# Zea mays rf1-C1-g4 (CCT-beta)

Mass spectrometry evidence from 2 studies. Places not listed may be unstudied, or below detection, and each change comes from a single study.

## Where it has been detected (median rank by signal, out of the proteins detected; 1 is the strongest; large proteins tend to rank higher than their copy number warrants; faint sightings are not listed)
• leaf | no. 440 of 1500 (1 study)
• embryo | no. 650 of 1700 (1 study)

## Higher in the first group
• PEG osmotic stress vs control in sensitive line [leaves of popcorn maize seedlings of the osmotic-sensitive inbred line 1877-3]: 1.6-fold (n=3)

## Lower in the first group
• callus induced from immature embryo (one month) vs immature embryo [callus induced in culture from immature zygotic embryos of maize Tuxpeño VS-535 vs immature zygotic embryos of maize Tuxpeño VS-535]: quantified only in Immature embryo (n=3)
• mature embryo vs immature embryo [mature zygotic embryos of maize Tuxpeño VS-535 vs immature zygotic embryos of maize Tuxpeño VS-535]: 2.2-fold (n=3)